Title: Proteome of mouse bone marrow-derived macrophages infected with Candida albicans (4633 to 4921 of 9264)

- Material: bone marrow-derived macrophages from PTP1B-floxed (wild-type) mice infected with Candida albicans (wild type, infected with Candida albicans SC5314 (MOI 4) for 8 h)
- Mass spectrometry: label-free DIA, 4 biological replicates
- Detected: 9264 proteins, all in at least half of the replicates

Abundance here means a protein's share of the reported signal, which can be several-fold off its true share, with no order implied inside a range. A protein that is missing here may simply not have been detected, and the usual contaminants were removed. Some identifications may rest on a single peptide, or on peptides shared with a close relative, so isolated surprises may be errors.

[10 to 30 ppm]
- AIM24 Altered inheritance of mitochondria protein 24, mitochondrial from Candida albicans
- Anapc2 Anaphase-promoting complex subunit 2 from Mus musculus
- Arsa Arylsulfatase A from Mus musculus
- Atp13a2 Polyamine-transporting ATPase 13A2 from Mus musculus
- Atp7a Copper-transporting ATPase 1 from Mus musculus
- Cers5 Ceramide synthase 5 from Mus musculus
- Cfl2 Cofilin-2 from Mus musculus
- Cpped1 Serine/threonine-protein phosphatase CPPED1 from Mus musculus
- Dhx16 G3X8RNA helicase from Mus musculus
- Dnm3 Dynamin-3 from Mus musculus
- END3 Actin cytoskeleton-regulatory complex protein END3 from Candida albicans
- Exosc9 Exosome complex component RRP45 from Mus musculus
- Faim Fas apoptotic inhibitory molecule 1 from Mus musculus
- Fchsd2 F-BAR and double SH3 domains protein 2 from Mus musculus
- Gosr1 Golgi SNAP receptor complex member 1 from Mus musculus
- Gstk1 Glutathione S-transferase kappa 1 from Mus musculus
- Homer3 Homer protein homolog 3 from Mus musculus
- KAE1 tRNA N6-adenosine threonylcarbamoyltransferase from Candida albicans
- Kifbp KIF-binding protein from Mus musculus
- Larp7 La-related protein 7 from Mus musculus
- Lin7c Protein lin-7 homolog C from Mus musculus
- Lrrc57 Leucine-rich repeat-containing protein 57 from Mus musculus
- MAK21 RNA-binding ribosome biosynthesis protein from Candida albicans
- Me1 NADP-dependent malic enzyme from Mus musculus
- MET2 Homoserine O-acetyltransferase from Candida albicans
- MSS116 ATP-dependent RNA helicase MSS116, mitochondrial from Candida albicans
- Myd88 Myeloid differentiation primary response protein MyD88 from Mus musculus
- Neu1 Sialidase-1 from Mus musculus
- Nop16 Nucleolar protein 16 from Mus musculus
- orf19.10312 Pyridoxal phosphate homeostasis protein from Candida albicans
- orf19.11324 Sec63 complex subunit from Candida albicans
- orf19.12293 Replication factor A protein 3 from Candida albicans
- orf19.12628 Mitochondrial 54S ribosomal protein YmL49 from Candida albicans
- orf19.5684 Mitochondrial 54S ribosomal protein YmL38/YmL34 from Candida albicans
- orf19.8079 Phosphatidyl synthase from Candida albicans
- Pdpr Pyruvate dehydrogenase phosphatase regulatory subunit, mitochondrial from Mus musculus
- PNG2 Png2p from Candida albicans
- Polr1c DNA-directed RNA polymerases I and III subunit RPAC1 from Mus musculus
- Ppfia1 B2Ppfia1 protein from Mus musculus
- Rabl6 Rab-like protein 6 from Mus musculus
- Rad23a UV excision repair protein RAD23 homolog A from Mus musculus
- RPC10 DNA-directed RNA polymerase core subunit from Candida albicans
- Rpp30 Ribonuclease P protein subunit p30 from Mus musculus
- Slc17a5 Sialin from Mus musculus
- Srsf11 E9Q6Serine and arginine-rich splicing factor 11 from Mus musculus
- Svil Supervillin from Mus musculus
- Synrg Synergin gamma from Mus musculus
- Tkfc Triokinase/FMN cyclase from Mus musculus
- Tmed3 Transmembrane emp24 domain-containing protein 3 from Mus musculus
- Trappc10 Trafficking protein particle complex subunit 10 from Mus musculus
- Ubash3b Ubiquitin-associated and SH3 domain-containing protein B from Mus musculus
- Upf2 Regulator of nonsense transcripts 2 from Mus musculus
- Usp10 Ubiquitin carboxyl-terminal hydrolase 10 from Mus musculus
- Utp15 U3 small nucleolar RNA-associated protein 15 homolog from Mus musculus
- Utp3 Something about silencing protein 10 from Mus musculus
- UTP8 Utp8p from Candida albicans
- Washc3 WASH complex subunit 3 from Mus musculus
- Wdr36 Q3WD repeat domain 36 from Mus musculus
- YVC1 Calcium channel YVC1 from Candida albicans
- Znf593 Zinc finger protein 593 from Mus musculus

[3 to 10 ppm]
- Aaas Aladin from Mus musculus
- Abca3 Phospholipid-transporting ATPase ABCA3 from Mus musculus
- Ada Adenosine deaminase from Mus musculus
- ADE8 phosphoribosylglycinamide formyltransferase 1 from Candida albicans
- Agpat3 1-acyl-sn-glycerol-3-phosphate acyltransferase gamma from Mus musculus
- Agpat5 1-acyl-sn-glycerol-3-phosphate acyltransferase epsilon from Mus musculus
- Aldh1b1 Aldehyde dehydrogenase X, mitochondrial from Mus musculus
- Ankle2 Ankyrin repeat and LEM domain-containing protein 2 from Mus musculus
- Apobec1 C->U-editing enzyme APOBEC-1 from Mus musculus
- ARG3 Ornithine carbamoyltransferase from Candida albicans
- Armc6 Armadillo repeat-containing protein 6 from Mus musculus
- Atad2 ATPase family AAA domain-containing protein 2 from Mus musculus
- Atp6v1g3 V-type proton ATPase subunit G 3 from Mus musculus
- B4galnt1 Beta-1,4 N-acetylgalactosaminyltransferase 1 from Mus musculus
- B4galt1 Beta-1,4-galactosyltransferase 1 from Mus musculus
- Bag5 BAG family molecular chaperone regulator 5 from Mus musculus
- Bcas3 BCAS3 microtubule associated cell migration factor from Mus musculus
- Becn1 Beclin-1 from Mus musculus
- Bltp3b Bridge-like lipid transfer protein family member 3B from Mus musculus
- Brd4 Bromodomain-containing protein 4 from Mus musculus
- Brix1 Ribosome biogenesis protein BRX1 homolog from Mus musculus
- Bst2 Bone marrow stromal antigen 2 from Mus musculus
- Bysl Bystin from Mus musculus
- C1qa Complement C1q subcomponent subunit A from Mus musculus
- C9orf72 Guanine nucleotide exchange factor C9orf72 homolog from Mus musculus
- Cacul1 CDK2-associated and cullin domain-containing protein 1 from Mus musculus
- Carhsp1 Calcium-regulated heat stable protein 1 from Mus musculus
- Carm1 Histone-arginine methyltransferase CARM1 from Mus musculus
- Chmp2b Charged multivesicular body protein 2b from Mus musculus
- Chp1 Calcineurin B homologous protein 1 from Mus musculus
- Clptm1l Lipid scramblase CLPTM1L from Mus musculus
- Cnot10 CCR4-NOT transcription complex subunit 10 from Mus musculus
- Cnot2 CCR4-NOT transcription complex subunit 2 from Mus musculus
- Cnot3 CCR4-NOT transcription complex subunit 3 from Mus musculus
- COX9 Cytochrome c oxidase subunit 9, mitochondrial from Candida albicans
- Cpsf7 Cleavage and polyadenylation specificity factor subunit 7 from Mus musculus
- Creb1 Cyclic AMP-responsive element-binding protein 1 from Mus musculus
- Cstf3 Cleavage stimulation factor subunit 3 from Mus musculus
- Dcaf7 DDB1- and CUL4-associated factor 7 from Mus musculus
- DCN1 Defective in cullin neddylation protein 1 from Candida albicans
- Dctn6 Dynactin subunit 6 from Mus musculus
- Ddx3y ATP-dependent RNA helicase DDX3Y from Mus musculus
- Dguok Deoxyguanosine kinase, mitochondrial from Mus musculus
- Dnajc5 DnaJ homolog subfamily C member 5 from Mus musculus
- Ebna1bp2 Probable rRNA-processing protein EBP2 from Mus musculus
- Eci2 Enoyl-CoA delta isomerase 2 from Mus musculus
- Eif2b2 Translation initiation factor eIF2B subunit beta from Mus musculus
- ENP1 SnoRNA-binding rRNA-processing protein from Candida albicans
- ETT1 Enhancer of translation termination 1 from Candida albicans
- Exosc5 Exosome complex component RRP46 from Mus musculus
- Exosc6 Exosome complex component MTR3 from Mus musculus
- Fam20c Extracellular serine/threonine protein kinase FAM20C from Mus musculus
- FOX3 acetyl-CoA C-acyltransferase from Candida albicans
- Frg1 Protein FRG1 from Mus musculus
- Fryl F8FRY like transcription coactivator from Mus musculus
- Fundc2 FUN14 domain-containing protein 2 from Mus musculus
- Gar1 H/ACA ribonucleoprotein complex subunit 1 from Mus musculus
- GCD1 Translation initiation factor eIF2B subunit gamma from Candida albicans
- GIM5 Gim5p from Candida albicans
- Gpd1 Glycerol-3-phosphate dehydrogenase [NAD(+)], cytoplasmic from Mus musculus
- Gpr84 G-protein coupled receptor 84 from Mus musculus
- GRX3 Monothiol glutaredoxin from Candida albicans
- Hbs1l HBS1-like protein from Mus musculus
- Helb DNA helicase B from Mus musculus
- Helz2 3'-5' exoribonuclease HELZ2 from Mus musculus
- HGH1 Hgh1p from Candida albicans
- HPD1 3-hydroxyisobutyrate dehydrogenase from Candida albicans
- Igf2bp2 Insulin-like growth factor 2 mRNA-binding protein 2 from Mus musculus
- Impa2 Inositol monophosphatase 2 from Mus musculus
- Inhca Inhibitor of carbonic anhydrase from Mus musculus
- IPI3 Pre-rRNA-processing protein IPI3 from Candida albicans
- Ipo8 Importin-8 from Mus musculus
- Iqsec2 IQ motif and SEC7 domain-containing protein 2 from Mus musculus
- Itprid2 Protein ITPRID2 from Mus musculus
- IWS1 Transcription factor IWS1 from Candida albicans
- KRR1 KRR1 small subunit processome component from Candida albicans
- LAB5 Lipoyl synthase, mitochondrial from Candida albicans
- LAG1 Sphingosine N-acyltransferase from Candida albicans
- LCB2 Serine C-palmitoyltransferase from Candida albicans
- Lman2l VIP36-like protein from Mus musculus
- Lmbrd1 Lysosomal cobalamin transport escort protein LMBD1 from Mus musculus
- Lmf1 Lipase maturation factor 1 from Mus musculus
- LSM1 U6 snRNA-associated Sm-like protein LSm1 from Candida albicans
- Man1c1 Q6alpha-1,2-Mannosidase from Mus musculus
- Maoa Amine oxidase [flavin-containing] A from Mus musculus
- Mbd2 Methyl-CpG-binding domain protein 2 from Mus musculus
- Mccc2 Methylcrotonoyl-CoA carboxylase beta chain, mitochondrial from Mus musculus
- MCI4 NADH dehydrogenase [ubiquinone] 1 alpha subcomplex subunit MCI4 from Candida albicans
- MET10 Sulfite reductase subunit alpha from Candida albicans
- Micu2 Calcium uptake protein 2, mitochondrial from Mus musculus
- Mkln1 Muskelin from Mus musculus
- Mlycd Malonyl-CoA decarboxylase, mitochondrial from Mus musculus
- MNN11 Alpha-1,6-mannosyltransferase from Candida albicans
- MNN2 Alpha-1,2-mannosyltransferase MNN2 from Candida albicans
- Mpc2 Mitochondrial pyruvate carrier 2 from Mus musculus
- Mrps26 Small ribosomal subunit protein mS26 from Mus musculus
- Mrps27 Small ribosomal subunit protein mS27 from Mus musculus
- Mthfr Methylenetetrahydrofolate reductase (NADPH) from Mus musculus
- Mtmr12 Myotubularin-related protein 12 from Mus musculus
- Mvb12a Multivesicular body subunit 12A from Mus musculus
- Mycbp2 E3 ubiquitin-protein ligase MYCBP2 from Mus musculus
- Myo1d Unconventional myosin-Id from Mus musculus
- NAD5 NADH-ubiquinone oxidoreductase chain 5 from Candida albicans
- Nat2 Arylamine N-acetyltransferase 2 from Mus musculus
- NMA111 Pro-apoptotic serine protease NMA111 from Candida albicans
- Nmd3 60S ribosomal export protein NMD3 from Mus musculus
- NPT1 Nicotinate phosphoribosyltransferase from Candida albicans
- NTH1 Trehalase from Candida albicans
- Nudcd3 NudC domain-containing protein 3 from Mus musculus
- Nudt3 Diphosphoinositol polyphosphate phosphohydrolase 1 from Mus musculus
- Nudt9 ADP-ribose pyrophosphatase, mitochondrial from Mus musculus
- Nup188 Nucleoporin NUP188 from Mus musculus
- Nup58 Nucleoporin p58/p45 from Mus musculus
- NUP60 FG-nucleoporin from Candida albicans
- orf19.11031 PUM-HD domain-containing protein from Candida albicans
- orf19.11035 Nucleoporin from Candida albicans
- orf19.11431 Bromo domain-containing protein from Candida albicans
- orf19.11696 Pyridoxal 5'-phosphate synthase from Candida albicans
- orf19.11823 Protein transport protein sec16 from Candida albicans
- orf19.11964 Uncharacterized protein from Candida albicans
- orf19.12081 ribose-phosphate diphosphokinase from Candida albicans
- orf19.12873 Protein TED1 from Candida albicans
- orf19.13073 Mitochondrial dicarboxylate transporter from Candida albicans
- orf19.131.2 Uncharacterized protein from Candida albicans
- orf19.13111 Chromatin-binding transcription coactivator from Candida albicans
- orf19.13205 Protein-arginine N-methyltransferase from Candida albicans
- orf19.13386 Ubiquitin-ubiquitin ligase from Candida albicans
- orf19.13628 Protein SCD6 from Candida albicans
- orf19.13696 DNA-directed RNA polymerases I, II, and III subunit RPABC1 from Candida albicans
- orf19.13764 Putative mitochondrial 37S ribosomal protein SWS2 from Candida albicans
- orf19.14004 TATA element modulatory factor 1 TATA binding domain-containing protein from Candida albicans
- orf19.14133 Tetratricopeptide SHNi-TPR domain-containing protein from Candida albicans
- orf19.6189 Chalcone isomerase domain-containing protein from Candida albicans
- orf19.6599.1 Translation machinery associated TMA7 from Candida albicans
- orf19.6602 Ubiquinone biosynthesis protein from Candida albicans
- orf19.6658 N-acetyltransferase domain-containing protein from Candida albicans
- orf19.6916 Protein ATP11, mitochondrial from Candida albicans
- orf19.7499 Nicotinamide-nucleotide adenylyltransferase from Candida albicans
- orf19.7511 Nucleoporin from Candida albicans
- orf19.7672 Derlin from Candida albicans
- orf19.7675 Mitochondrial 54S ribosomal protein YmL25 from Candida albicans
- orf19.7756 Tyrosine--tRNA ligase from Candida albicans
- orf19.8208 TYR_PHOSPHATASE_2 domain-containing protein from Candida albicans
- orf19.8316 DUF1776-domain-containing protein from Candida albicans
- orf19.8881 Uncharacterized protein from Candida albicans
- orf19.9118 Uncharacterized protein from Candida albicans
- orf19.9770 ADF-H domain-containing protein from Candida albicans
- orf19.9869 FAD dependent oxidoreductase domain-containing protein from Candida albicans
- Osbp2 Oxysterol-binding protein 2 from Mus musculus
- Otud6b Deubiquitinase OTUD6B from Mus musculus
- Oxsm 3-oxoacyl-[acyl-carrier-protein] synthase, mitochondrial from Mus musculus
- Pacs2 Phosphofurin acidic cluster sorting protein 2 from Mus musculus
- PAM16 Mitochondrial import inner membrane translocase subunit TIM16 from Candida albicans
- Parp3 Protein mono-ADP-ribosyltransferase PARP3 from Mus musculus
- PEX19 Pex19p from Candida albicans
- Pex5 Peroxisomal targeting signal 1 receptor from Mus musculus
- Pfkm ATP-dependent 6-phosphofructokinase, muscle type from Mus musculus
- Pi4kb Phosphatidylinositol 4-kinase beta from Mus musculus
- Pik3cb Phosphatidylinositol 4,5-bisphosphate 3-kinase catalytic subunit beta isoform from Mus musculus
- PLD1 Phospholipase from Candida albicans
- Poglut1 Protein O-glucosyltransferase 1 from Mus musculus
- Pola1 DNA polymerase alpha catalytic subunit from Mus musculus
- Polr2h DNA-directed RNA polymerases I, II, and III subunit RPABC3 from Mus musculus
- Ppie Peptidyl-prolyl cis-trans isomerase E from Mus musculus
- Prkab1 5'-AMP-activated protein kinase subunit beta-1 from Mus musculus
- Prkar2b cAMP-dependent protein kinase type II-beta regulatory subunit from Mus musculus
- Prp4k Serine/threonine-protein kinase PRP4 homolog from Mus musculus
- Prpf38a Pre-mRNA-splicing factor 38A from Mus musculus
- Psen2 Presenilin-2 from Mus musculus
- Ptp4a2 Protein tyrosine phosphatase type IVA 2 from Mus musculus
- Pum2 Pumilio homolog 2 from Mus musculus
- Pus7 Pseudouridylate synthase 7 homolog from Mus musculus
- PWP2 SnoRNA-binding rRNA-processing protein from Candida albicans
- Rab24 Ras-related protein Rab-24 from Mus musculus
- Rbbp9 Serine hydrolase RBBP9 from Mus musculus
- Rbm15 RNA-binding protein 15 from Mus musculus
- RFC1 Replication factor C subunit 1 from Candida albicans
- RFC2 Replication factor C subunit 2 from Candida albicans
- RFC4 Replication factor C subunit 4 from Candida albicans
- RFC5 Replication factor C subunit 5 from Candida albicans
- Rmdn3 Regulator of microtubule dynamics protein 3 from Mus musculus
- Rnf13 E3 ubiquitin-protein ligase RNF13 from Mus musculus
- RPF1 rRNA-binding ribosome biosynthesis protein from Candida albicans
- Rpia Ribose-5-phosphate isomerase from Mus musculus
- Rpl7l1 Large ribosomal subunit protein uL30-like 1 from Mus musculus
- RRP3 ATP-dependent rRNA helicase RRP3 from Candida albicans
- Rrp9 U3 small nucleolar RNA-interacting protein 2 from Mus musculus
- Scamp4 Secretory carrier-associated membrane protein 4 from Mus musculus
- Sec11c Signal peptidase complex catalytic subunit SEC11C from Mus musculus
- Sema4d Semaphorin-4D from Mus musculus
- Sestd1 SEC14 domain and spectrin repeat-containing protein 1 from Mus musculus
- Sft2d1 Vesicle transport protein SFT2A from Mus musculus
- Sgk3 Serine/threonine-protein kinase Sgk3 from Mus musculus
- Sgpp1 Sphingosine-1-phosphate phosphatase 1 from Mus musculus
- Shoc2 Leucine-rich repeat protein SHOC-2 from Mus musculus
- Slc1a5 Neutral amino acid transporter B(0) from Mus musculus
- Slc2a1 Solute carrier family 2, facilitated glucose transporter member 1 from Mus musculus
- Slmap Sarcolemmal membrane-associated protein from Mus musculus
- Smyd5 Protein-lysine N-trimethyltransferase SMYD5 from Mus musculus
- Spag7 Sperm-associated antigen 7 from Mus musculus
- SPC2 Signal peptidase complex subunit 2 from Candida albicans
- Spg11 Spatacsin from Mus musculus
- Stambp STAM-binding protein from Mus musculus
- Stard3nl STARD3 N-terminal-like protein from Mus musculus
- Stx2 Syntaxin-2 from Mus musculus
- Tbcel Tubulin-specific chaperone cofactor E-like protein from Mus musculus
- Tbl2 Transducin beta-like protein 2 from Mus musculus
- Tmem30a Cell cycle control protein 50A from Mus musculus
- Tmem38b Trimeric intracellular cation channel type B from Mus musculus
- Tmod2 Tropomodulin-2 from Mus musculus
- TMP1 Thymidylate synthase from Candida albicans
- Tra2a Transformer-2 protein homolog alpha from Mus musculus
- Trip13 Pachytene checkpoint protein 2 homolog from Mus musculus
- Trmt6 tRNA (adenine(58)-N(1))-methyltransferase non-catalytic subunit TRM6 from Mus musculus
- Tsc1 Hamartin from Mus musculus
- Tsc2 Tuberin from Mus musculus
- Tubgcp3 Gamma-tubulin complex component 3 from Mus musculus
- UBC2 Ubiquitin-conjugating enzyme E2 2 from Candida albicans
- Ube3c Ubiquitin-protein ligase E3C from Mus musculus
- Ube4a Ubiquitin conjugation factor E4 A from Mus musculus
- Ubfd1 Ubiquitin domain-containing protein UBFD1 from Mus musculus
- URA3 Orotidine 5'-phosphate decarboxylase from Candida albicans
- Use1 Vesicle transport protein USE1 from Mus musculus
- Vps4a Vacuolar protein sorting-associated protein 4A from Mus musculus
- Wls Protein wntless homolog from Mus musculus
- Xpo4 Exportin-4 from Mus musculus
- YKE2 Tubulin-binding prefolding complex subunit from Candida albicans
- Zc3h18 Zinc finger CCCH domain-containing protein 18 from Mus musculus
- Zfpl1 Zinc finger protein-like 1 from Mus musculus